Gtf2a2 (Transcription initiation factor IIA subunit 2), Mus musculus

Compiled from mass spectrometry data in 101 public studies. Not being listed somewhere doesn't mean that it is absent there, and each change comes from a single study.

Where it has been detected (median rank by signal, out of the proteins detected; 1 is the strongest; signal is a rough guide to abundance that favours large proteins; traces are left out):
• microglia; #1900 of 7000 (5 studies, 1500 to 2700)
• mIMCD3 cells; #1800 of 5400 (1 study)
• late 1-cell embryo; #1800 of 5200 (2 studies, 1500 to 2000)
• MII oocytes; #2000 of 5200 (2 studies, 1300 to 2700)
• round spermatids; #2300 of 7000 (1 study)
• spinal cord macrophages; #2700 of 8400 (1 study)
• CD4+ T cells; #2600 of 7100 (5 studies, 2400 to 4900)
• primary myoblasts; #2400 of 6000 (1 study)
• ovary; #2800 of 7900 (1 study)
• lung tumor; #2400 of 5500 (1 study)
• CD8 T cells; #2800 of 7100 (3 studies, 2200 to 3800)
• lens; #1900 of 3200 (1 study)
• cardiac outflow tract; #2700 of 6200 (1 study)
• late 2-cell embryo; #2500 of 5200 (2 studies, 1900 to 3100)
• hematopoietic progenitor cells; #2800 of 6600 (1 study)
• jejunum; #3000 of 7600 (2 studies, 1500 to 4600)
• muscle stem cells; #2900 of 6900 (1 study)
• visceral adipose tissue; #3500 of 8700 (1 study)
• spermatocytes; #3100 of 7000 (1 study)
• embryonic stem cells; #2800 of 5600 (8 studies, middle half 2500 to 3500)
• spleen; #3400 of 8100 (5 studies, 2700 to 4500)
• NSC-34 cells; #3000 of 6300 (1 study)
• pancreatic cancer organoids; #2700 of 5100 (1 study)
• BV-2 cells; #3500 of 8100 (1 study)
• testis; #3500 of 7800 (4 studies, 2600 to 5000)
• subcutaneous adipose tissue; #3800 of 8700 (1 study)
• pancreatic cancer cells; #3400 of 7100 (1 study)
• marginal zone B cells; #2900 of 4900 (1 study)
• splenic marginal zone B cells; #2900 of 4900 (1 study)
• pancreatic islets; #3200 of 5900 (1 study)
• B cells; #3200 of 6000 (1 study)
• N9 microglia; #3400 of 6300 (1 study)
• cerebral cortex; #3500 of 6800 (1 study)
• thymus; #3900 of 7900 (2 studies, 3400 to 4400)
• kidney; #4000 of 8200 (3 studies, 3800 to 5600)
• immortalized bone marrow-derived macrophages; #2900 of 4400 (1 study)
• T cells; #3700 of 6800 (2 studies, 3500 to 3800)
• intestine; #3000 of 4500 (1 study)
• blood progenitor cells; #4100 of 8300 (1 study)
• spermatogonia; #3900 of 7300 (1 study)
• lung; #4100 of 8200 (4 studies, 2800 to 5400)
• distal colon; #3600 of 6000 (1 study)
• liver sinusoidal endothelial cells; #3700 of 6500 (1 study)
• natural killer cells; #3100 of 4600 (1 study)
• embryonic fibroblasts; #3900 of 6900 (7 studies, 3000 to 4700)
• pancreas; #4000 of 7400 (2 studies, 3700 to 4300)
• heart left ventricle; #3400 of 5000 (1 study)
• embryo head; #4100 of 7400 (1 study)
• LLC cells; #3500 of 5500 (1 study)
• brown adipose tissue; #4100 of 7000 (2 studies, 4000 to 4200)
• anterior presomitic mesoderm; #4300 of 7800 (1 study)
• hippocampus; #4500 of 8400 (1 study)
• spleen B cells; #3600 of 5300 (1 study)
• posterior presomitic mesoderm; #4400 of 7800 (1 study)
• somites; #4400 of 7800 (1 study)
• B16 cells; #3800 of 5600 (1 study)
• pancreatic epithelial cells; #3700 of 5400 (1 study)
• cortical astrocytes; #4100 of 6500 (1 study)
• brain; #4500 of 7600 (5 studies, 3600 to 5200)
• bone marrow-derived macrophages; #4200 of 6500 (3 studies, 3500 to 4400)
• sciatic nerve; #4400 of 7100 (2 studies, 4000 to 4800)
• colon; #5100 of 9400 (2 studies, 4500 to 5700)
• LM3 cells; #4000 of 5800 (1 study)
• gonadal white adipocytes; #4700 of 7600 (1 study)
• liver; #4700 of 7500 (4 studies, 2500 to 5700)
• B16-F10 cells; #4700 of 7400 (1 study)
• astrocytes; #4300 of 6200 (1 study)
• thalamus; #5300 of 8800 (1 study)
• fibroblasts; #5100 of 7900 (1 study)
• lymph node T cells; #4800 of 7000 (1 study)
• dorsal root ganglion; #5600 of 8800 (2 studies, 5000 to 6200)
• Hepa 1-6 cells; #5400 of 7800 (1 study)
• striatum; #5600 of 8300 (2 studies, 5400 to 5700)

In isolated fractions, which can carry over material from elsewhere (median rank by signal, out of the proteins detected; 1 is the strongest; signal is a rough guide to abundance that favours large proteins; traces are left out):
• stem cells, chromatin; #660 of 4300 (1 study)

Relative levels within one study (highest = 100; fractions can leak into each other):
• microglia 100, BV-2 cells 19, cultured microglia 4
• fractions of neural stem cells: cytosol 100, whole 71, nucleus 45

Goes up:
• sorted male germ cells from mouse testis; early pachytene vs zygotene spermatocytes: 1.7x (n=3)
• sorted male germ cells from mouse testis; early diplotene vs late pachytene spermatocytes: 1.5x (n=3)

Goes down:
• brain of C57BL/6J mice; 4 weeks vs 1 week of age: 2.6x (n=9)
• primary CD4+ T cells from mice transduced with a Foxk1 vector vs primary CD4+ T cells from mice transduced with an empty vector; FOXK1 overexpression vs empty vector, both activated with CD3/CD28 for 48 h: 1.6x (n=4)
• hippocampus of 10-week-old male mice; CMTR1 conditional knockout (Emx1-Cre) vs wild type: 1.5x (n=4)
• kidney of C57BL/6J mice; 4 weeks vs 1 week of age: 2x (n=10)
• oocytes isolated from mouse ovaries; postnatal day 15 vs day 10: 1.5x (n=6)
• RAW264.7-Dox-Cas9 mouse macrophage cells with Cas9 induced by doxycycline; LPS vs untreated, in ROSA control knockout cells: 1.9x (n=3)
• sorted male germ cells from mouse testis; zygotene vs leptotene spermatocytes: 1.7x (n=3)

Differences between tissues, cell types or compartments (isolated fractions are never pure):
• mouse neural stem cells; nucleus vs whole cell input: 1.6x lower (n=4)
• mouse neural stem cells; nucleus vs cytosol: 2.2x lower (n=4)